**Galea metabolites at day 7 versus day 3 of S. aureus craniotomy infection in mice**

In the mouse craniotomy infection model, Staphylococcus aureus forms a biofilm on a reimplanted skull bone flap. Leukocytes accumulate in the galea, the fibrous scalp layer over the skull. Cell-free supernatants of galea homogenates were profiled by untargeted hydrophilic-interaction LC-MS in negative ion mode, comparing day 7 with day 3 after infection.

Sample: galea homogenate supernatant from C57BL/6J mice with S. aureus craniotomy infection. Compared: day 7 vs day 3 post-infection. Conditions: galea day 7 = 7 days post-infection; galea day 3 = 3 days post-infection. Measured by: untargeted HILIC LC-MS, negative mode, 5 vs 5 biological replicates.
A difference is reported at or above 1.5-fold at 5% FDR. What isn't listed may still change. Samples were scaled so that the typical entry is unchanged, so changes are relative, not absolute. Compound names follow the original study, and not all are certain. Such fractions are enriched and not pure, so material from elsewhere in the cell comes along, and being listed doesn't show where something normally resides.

Of 65 compounds compared, 1 was higher and 4 lower in “galea day 7” than in “galea day 3”.

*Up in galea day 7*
- Uridine | 3.4-fold

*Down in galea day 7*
- AMP | 4.8-fold
- Benzoic acid | 3.8-fold
- Heptanoic acid | 2-fold
- gamma-Glu-Gln | 1.6-fold

AMP in the galea is at its highest at day 3. This may reflect release of ATP from damaged or activated cells during the acute phase, which is then broken down to AMP. The nucleoside uridine rises over the same interval, and these shifts persist at day 14.